# Bos taurus EIF2AK2, Eukaryotic translation initiation factor 2-alpha kinase 2

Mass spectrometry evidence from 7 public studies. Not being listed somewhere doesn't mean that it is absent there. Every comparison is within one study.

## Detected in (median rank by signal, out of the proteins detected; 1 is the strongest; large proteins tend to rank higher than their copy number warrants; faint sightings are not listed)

MDBK cells (Bos taurus with Caprine alphaherpesvirus 1); #760 of 3100 (1 study)
arcuate nucleus; #1000 of 4300 (1 study)
anterior pituitary; #1200 of 3800 (1 study)
MDBK cells; #1300 of 3100 (1 study)
myoblasts; #1700 of 4800 (1 study)
granulosa cells; #1800 of 4100 (1 study)
testis; #1900 of 4400 (1 study)
kidney; #3100 of 5200 (1 study)

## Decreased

primary bovine myoblast lines derived from skeletal muscle and expanded in culture; conventional differentiation medium vs undifferentiated myoblasts in myoblast medium: 1.5x (n=2)